## Saccharomyces cerevisiae SUS1 (SAGA complex subunit SUS1)

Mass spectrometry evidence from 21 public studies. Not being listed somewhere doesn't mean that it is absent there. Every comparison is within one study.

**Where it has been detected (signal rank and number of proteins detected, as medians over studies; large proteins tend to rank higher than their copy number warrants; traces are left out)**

colonies: rank 1200 of 2500 (1 study)
cultured cells: rank 2200 of 3800 (19 studies, middle half 1600 to 2600)

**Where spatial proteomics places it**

nucleus: yeast cells